tlp1 (Thioredoxin-like protein) in Plasmodium falciparum [Q8IKL4]

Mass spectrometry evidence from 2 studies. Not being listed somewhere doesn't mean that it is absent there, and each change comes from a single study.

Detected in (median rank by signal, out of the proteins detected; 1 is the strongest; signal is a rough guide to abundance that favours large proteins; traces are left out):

• stage V gametocytes  rank 430 of 2300 (1 study)
• cultured cells  rank 2600 of 4200 (1 study)

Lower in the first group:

• GID1 knockout vs wild type [Plasmodium falciparum parasites in cultured human red blood cells, whole cell lysate]: 1.6x (n=5)
• GID2 knockout vs wild type [Plasmodium falciparum parasites in cultured human red blood cells, whole cell lysate]: 3.9x (n=5)
• DPL deletion vs wild type, day 6 [Plasmodium falciparum IGP2 gametocytes in cultured human red blood cells]: 5.9x (n=4)
• DPL deletion vs wild type, day 9 [Plasmodium falciparum IGP2 gametocytes in cultured human red blood cells]: 10x (n=4)
• DPL deletion vs wild type, day 12 [Plasmodium falciparum IGP2 gametocytes in cultured human red blood cells]: 11x (n=4)